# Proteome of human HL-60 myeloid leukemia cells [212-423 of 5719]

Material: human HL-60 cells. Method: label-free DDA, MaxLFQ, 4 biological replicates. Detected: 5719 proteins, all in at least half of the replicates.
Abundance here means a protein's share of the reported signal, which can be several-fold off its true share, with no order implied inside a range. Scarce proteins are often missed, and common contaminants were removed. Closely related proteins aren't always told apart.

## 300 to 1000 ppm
AARS1 (Alanine--tRNA ligase, cytoplasmic) [P49588]
ABCE1 (ATP-binding cassette sub-family E member 1) [P61221]
ACTC1/ACTA1 (Actin, alpha cardiac muscle 1) [P68032]
ACTR3 (Actin-related protein 3) [P61158]
AFG3L2 (Mitochondrial inner membrane m-AAA protease component AFG3L2) [Q9Y4W6]
AHCY (Adenosylhomocysteinase) [P23526]
AK2 (Adenylate kinase 2, mitochondrial) [P54819]
ANP32A (Acidic leucine-rich nuclear phosphoprotein 32 family member A) [P39687]
ANXA11 (Annexin A11) [P50995]
APEX1 (DNA repair nuclease/redox regulator APEX1) [P27695]
ARF1 (ADP-ribosylation factor 1) [P84077]
ARPC1B (Actin-related protein 2/3 complex subunit 1B) [O15143]
ARPC2 (Actin-related protein 2/3 complex subunit 2) [O15144]
ATL3 (Atlastin-3) [Q6DD88]
ATP5F1C (ATP synthase F(1) complex subunit gamma, mitochondrial) [P36542]
ATP5PB (ATP synthase peripheral stalk subunit b, mitochondrial) [P24539]
ATP5PD (ATP synthase peripheral stalk subunit d, mitochondrial) [O75947]
ATP5PO (ATP synthase peripheral stalk subunit OSCP, mitochondrial) [P48047]
B2M (Beta-2-microglobulin) [P61769]
B4DLN1 (Mitochondrial dicarboxylate carrier)
BSG (Basigin) [P35613]
CACYBP (Calcyclin-binding protein) [Q9HB71]
CAND1 (Cullin-associated NEDD8-dissociated protein 1) [Q86VP6]
CAP1 (Adenylyl cyclase-associated protein 1) [Q01518]
CHCHD3 (MICOS complex subunit MIC19) [Q9NX63]
CHD4 (Chromodomain-helicase-DNA-binding protein 4) [Q14839]
CNPY2 (Protein canopy homolog 2) [Q9Y2B0]
COLGALT1 (Procollagen galactosyltransferase 1) [Q8NBJ5]
COPA (Coatomer subunit alpha) [P53621]
COX4I1 (Cytochrome c oxidase subunit 4 isoform 1, mitochondrial) [P13073]
CPT1A (Carnitine O-palmitoyltransferase 1, liver isoform) [P50416]
CTSG (Cathepsin G) [P08311]
CYB5R3 (NADH-cytochrome b5 reductase 3) [P00387]
DARS1 (Aspartate--tRNA ligase, cytoplasmic) [P14868]
DDX17 (Probable ATP-dependent RNA helicase DDX17) [Q92841]
DDX3X (ATP-dependent RNA helicase DDX3X) [O00571]
DHX15 (ATP-dependent RNA helicase DHX15) [O43143]
DLAT (Dihydrolipoyllysine-residue acetyltransferase component of pyruvate dehydrogenase complex, mitochondrial) [P10515]
DLD (Dihydrolipoyl dehydrogenase, mitochondrial) [P09622]
DNAJA1 (DnaJ homolog subfamily A member 1) [P31689]
DOCK2 (Dedicator of cytokinesis protein 2) [Q92608]
ECHS1 (Enoyl-CoA hydratase, mitochondrial) [P30084]
EEF1B2 (Elongation factor 1-beta) [P24534]
EEF1D (Elongation factor 1-delta) [P29692]
EFTUD2 (116 kDa U5 small nuclear ribonucleoprotein component) [Q15029]
EIF3A (Eukaryotic translation initiation factor 3 subunit A) [Q14152]
EIF3B (Eukaryotic translation initiation factor 3 subunit B) [P55884]
EIF3C/EIF3CL (Eukaryotic translation initiation factor 3 subunit C) [Q99613]
EIF4A3 (Eukaryotic initiation factor 4A-III) [P38919]
EIF4G1 (Eukaryotic translation initiation factor 4 gamma 1) [Q04637]
EIF5B (Eukaryotic translation initiation factor 5B) [O60841]
ERP44 (Endoplasmic reticulum resident protein 44) [Q9BS26]
ESD (S-formylglutathione hydrolase) [P10768]
EZR (Ezrin) [P15311]
FABP5 (Fatty acid-binding protein 5) [Q01469]
FARSB (Phenylalanine--tRNA ligase beta subunit) [Q9NSD9]
FEN1 (Flap endonuclease 1) [P39748]
FERMT3 (Fermitin family homolog 3) [Q86UX7]
FKBP4 (Peptidyl-prolyl cis-trans isomerase FKBP4) [Q02790]
GARS1 (Glycine--tRNA ligase) [P41250]
GATD3 (Glutamine amidotransferase-like class 1 domain-containing protein 3, mitochondrial) [P0DPI2]
GFM1 (Elongation factor G, mitochondrial) [Q96RP9]
GMPS (GMP synthase [glutamine-hydrolyzing]) [P49915]
GNAI2 (Guanine nucleotide-binding protein G(i) subunit alpha-2) [P04899]
GRPEL1 (GrpE protein homolog 1, mitochondrial) [Q9HAV7]
GSTP1 (Glutathione S-transferase P) [P09211]
H2AC11/H2AC14/H2AC12/… (Histone H2A type 1) [P0C0S8]
H3-7 (Histone H3-7) [Q5TEC6]
H3C1 (Histone H3.1) [P68431]
HADH (Hydroxyacyl-coenzyme A dehydrogenase, mitochondrial) [Q16836]
HLA-A (HLA class I histocompatibility antigen, A alpha chain) [P04439]
HMGB2 (High mobility group protein B2) [P26583]
HNRNPA3 (Heterogeneous nuclear ribonucleoprotein A3) [P51991]
HNRNPF (Heterogeneous nuclear ribonucleoprotein F) [P52597]
HSD17B10 (3-hydroxyacyl-CoA dehydrogenase type-2) [Q99714]
HSPA1A (Heat shock 70 kDa protein 1A) [V9GZ37]
HUWE1 (E3 ubiquitin-protein ligase HUWE1) [Q7Z6Z7]
IARS1 (Isoleucine--tRNA ligase, cytoplasmic) [P41252]
IDH3A (Isocitrate dehydrogenase [NAD] subunit alpha, mitochondrial) [P50213]
IFIT5 (Interferon-induced protein with tetratricopeptide repeats 5) [Q13325]
ILF3 (Interleukin enhancer-binding factor 3) [Q12906]
IPO4 (Importin-4) [Q8TEX9]
IQGAP1 (Ras GTPase-activating-like protein IQGAP1) [P46940]
KARS1 (Lysine--tRNA ligase) [Q15046]
KHSRP (Far upstream element-binding protein 2) [Q92945]
LARS1 (Leucine--tRNA ligase, cytoplasmic) [Q9P2J5]
LETM1 (Mitochondrial proton/calcium exchanger protein) [O95202]
LMAN2 (Vesicular integral-membrane protein VIP36) [Q12907]
LRRC59 (Leucine-rich repeat-containing protein 59) [Q96AG4]
MARS1 (Methionine--tRNA ligase, cytoplasmic) [P56192]
MATR3 (Matrin-3) [A8MXP9]
MCM2 (DNA replication licensing factor MCM2) [P49736]
MCM5 (DNA replication licensing factor MCM5) [P33992]
MDH1 (Malate dehydrogenase, cytoplasmic) [P40925]
ME2 (NAD-dependent malic enzyme, mitochondrial) [P23368]
MOGS (Mannosyl-oligosaccharide glucosidase) [Q13724]
MSH6 (DNA mismatch repair protein Msh6) [P52701]
MYBBP1A (Myb-binding protein 1A) [Q9BQG0]
MYL6 (Myosin light polypeptide 6) [P60660]
MYO1G (Unconventional myosin-Ig) [B0I1T2]
NAP1L1 (Nucleosome assembly protein 1-like 1) [P55209]
NARS1 (Asparagine--tRNA ligase, cytoplasmic) [O43776]
NASP (Nuclear autoantigenic sperm protein) [P49321]
NAT10 (RNA cytidine acetyltransferase) [Q9H0A0]
NDUFS3 (NADH dehydrogenase [ubiquinone] iron-sulfur protein 3, mitochondrial) [O75489]
NOMO2/NOMO3 (BOS complex subunit NOMO2) [Q5JPE7]
NOP56 (Nucleolar protein 56) [O00567]
NOP58 (Nucleolar protein 58) [Q9Y2X3]
NUCB2 (Nucleobindin-2) [P80303]
NUDC (Nuclear migration protein nudC) [Q9Y266]
NUP155 (Nuclear pore complex protein Nup155) [O75694]
NUP205 (Nuclear pore complex protein Nup205) [Q92621]
NUP93 (Nuclear pore complex protein Nup93) [Q8N1F7]
OLA1 (Obg-like ATPase 1) [Q9NTK5]
OPA1 (Dynamin-like GTPase OPA1, mitochondrial) [O60313]
PARK7 (Parkinson disease protein 7) [Q99497]
PCBP2 (Poly(rC)-binding protein 2) [Q15366]
PDCD11 (Protein RRP5 homolog) [Q14690]
PDCD6IP (Programmed cell death 6-interacting protein) [Q8WUM4]
PDHA1 (Pyruvate dehydrogenase E1 component subunit alpha, somatic form, mitochondrial) [P08559]
PDHB (Pyruvate dehydrogenase E1 component subunit beta, mitochondrial) [P11177]
PEBP1 (Phosphatidylethanolamine-binding protein 1) [P30086]
PFKL (ATP-dependent 6-phosphofructokinase, liver type) [P17858]
PNP (Purine nucleoside phosphorylase) [P00491]
PPA1 (Inorganic pyrophosphatase) [Q15181]
PPP1CA (Serine/threonine-protein phosphatase PP1-alpha catalytic subunit) [P62136]
PPP2R1A (Serine/threonine-protein phosphatase 2A 65 kDa regulatory subunit A alpha isoform) [P30153]
PRDX6 (Peroxiredoxin-6) [P30041]
PRPF19 (Pre-mRNA-processing factor 19) [Q9UMS4]
PSAP (Prosaposin) [P07602]
PSMD2 (26S proteasome non-ATPase regulatory subunit 2) [Q13200]
PTMA (Prothymosin alpha) [P06454]
RAB10 (Ras-related protein Rab-10) [P61026]
RAC2 (Ras-related C3 botulinum toxin substrate 2) [P15153]
RANBP1 (Ran-specific GTPase-activating protein) [P43487]
RANBP2 (E3 SUMO-protein ligase RanBP2) [P49792]
RAP1B/RAP1BL (Ras-related protein Rap-1b) [P61224]
RARS1 (Arginine--tRNA ligase, cytoplasmic) [P54136]
RBBP7 (Histone-binding protein RBBP7) [Q16576]
RCC2 (Protein RCC2) [Q9P258]
RHOA (Transforming protein RhoA) [P61586]
RNH1 (Ribonuclease inhibitor) [P13489]
RPL10 (Large ribosomal subunit protein uL16) [P27635]
RPL12 (Large ribosomal subunit protein uL11) [P30050]
RPL13 (Large ribosomal subunit protein eL13) [P26373]
RPL13A (Large ribosomal subunit protein uL13) [P40429]
RPL14 (Large ribosomal subunit protein eL14) [P50914]
RPL17 (Large ribosomal subunit protein uL22) [P18621]
RPL18 (Large ribosomal subunit protein eL18) [Q07020]
RPL23A (Large ribosomal subunit protein uL23) [P62750]
RPL24 (Large ribosomal subunit protein eL24) [P83731]
RPL26 (Large ribosomal subunit protein uL24) [P61254]
RPL27A (Large ribosomal subunit protein uL15) [P46776]
RPL5 (Large ribosomal subunit protein uL18) [P46777]
RPL9 (Large ribosomal subunit protein uL6) [P32969]
RPS10-NUDT3 (Small ribosomal subunit protein eS10) [S4R435]
RPS11 (Small ribosomal subunit protein uS17) [P62280]
RPS12 (Small ribosomal subunit protein eS12) [P25398]
RPS13 (Small ribosomal subunit protein uS15) [P62277]
RPS14 (Small ribosomal subunit protein uS11) [P62263]
RPS15A (Small ribosomal subunit protein uS8) [P62244]
RPS16 (Small ribosomal subunit protein uS9) [P62249]
RPS18 (Small ribosomal subunit protein uS13) [P62269]
RPS19 (Small ribosomal subunit protein eS19) [P39019]
RPS20 (Small ribosomal subunit protein uS10) [P60866]
RPS25 (Small ribosomal subunit protein eS25) [P62851]
RPS6 (Small ribosomal subunit protein eS6) [P62753]
RPS7 (Small ribosomal subunit protein eS7) [P62081]
RPS8 (Small ribosomal subunit protein eS8) [P62241]
RSL1D1 (Ribosomal L1 domain-containing protein 1) [O76021]
SCP2 (Sterol carrier protein 2) [P22307]
SF3B1 (Splicing factor 3B subunit 1) [O75533]
SF3B3 (Splicing factor 3B subunit 3) [Q15393]
SLC25A3 (Solute carrier family 25 member 3) [Q00325]
SLC3A2 (Amino acid transporter heavy chain SLC3A2) [P08195]
SLIRP (SRA stem-loop-interacting RNA-binding protein, mitochondrial) [Q9GZT3]
SMC3 (Structural maintenance of chromosomes protein 3) [Q9UQE7]
SMCHD1 (Structural maintenance of chromosomes flexible hinge domain-containing protein 1) [A6NHR9]
SOD1 (Superoxide dismutase [Cu-Zn]) [P00441]
SOD2 (Superoxide dismutase [Mn], mitochondrial) [P04179]
SPTAN1 (Spectrin alpha chain, non-erythrocytic 1) [Q13813]
SPTBN1 (Spectrin beta chain, non-erythrocytic 1) [Q01082]
SRSF1 (Serine/arginine-rich splicing factor 1) [Q07955]
SRSF3 (Serine/arginine-rich splicing factor 3) [P84103]
SRSF7 (Serine/arginine-rich splicing factor 7) [Q16629]
SSB (Lupus La protein) [P05455]
SSBP1 (Single-stranded DNA-binding protein, mitochondrial) [Q04837]
SSR4 (Translocon-associated protein subunit delta) [P51571]
STMN1 (Stathmin) [P16949]
STOM (Stomatin) [P27105]
STOML2 (Stomatin-like protein 2, mitochondrial) [Q9UJZ1]
STT3A (Dolichyl-diphosphooligosaccharide--protein glycosyltransferase subunit STT3A) [P46977]
SUPT16H (FACT complex subunit SPT16) [Q9Y5B9]
TARS1 (Threonine--tRNA ligase 1, cytoplasmic) [P26639]
TFRC (Transferrin receptor protein 1) [P02786]
TIMM44 (Mitochondrial import inner membrane translocase subunit TIM44) [O43615]
TMPO (Lamina-associated polypeptide 2, isoform alpha) [P42166]
TOP1 (DNA topoisomerase 1) [P11387]
TOP2B (DNA topoisomerase 2-beta) [Q02880]
TPR (Nucleoprotein TPR) [P12270]
TPT1 (Translationally-controlled tumor protein) [P13693]
TXN (Thioredoxin) [P10599]
UQCRC1 (Cytochrome b-c1 complex subunit 1, mitochondrial) [P31930]
VAMP8 (Vesicle-associated membrane protein 8) [Q9BV40]
VARS1 (Valine--tRNA ligase) [P26640]
VPS35 (Vacuolar protein sorting-associated protein 35) [Q96QK1]
WDR1 (WD repeat-containing protein 1) [O75083]
XPO1 (Exportin-1) [O14980]
YARS1 (Tyrosine--tRNA ligase, cytoplasmic) [P54577]
YBX1 (Y-box-binding protein 1) [P67809]
YWHAB (14-3-3 protein beta/alpha) [P31946]
YWHAG (14-3-3 protein gamma) [P61981]